Slc47a1 – Multidrug and toxin extrusion protein 1 in Rattus norvegicus

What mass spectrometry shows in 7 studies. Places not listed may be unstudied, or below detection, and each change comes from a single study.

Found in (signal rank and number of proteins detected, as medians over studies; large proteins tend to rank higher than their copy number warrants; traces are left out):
• urine [rank 310 of 1900 (1 study)]
• kidney tubules [rank 930 of 5900 (1 study)]
• glomerulus [rank 1400 of 6200 (1 study)]
• kidney [rank 1700 of 5100 (5 studies, 980 to 1900)]
• trigeminal ganglion [rank 3000 of 4800 (1 study)]

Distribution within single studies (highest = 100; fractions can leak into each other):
• kidney 100

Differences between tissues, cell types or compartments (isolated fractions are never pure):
• Rattus norvegicus; kidney vs lung: quantified only in kidney (n=8, technical repeats)
• Rattus norvegicus; lung vs kidney: quantified only in kidney (n=4)
• Rattus norvegicus; testis vs kidney: quantified only in kidney (n=4)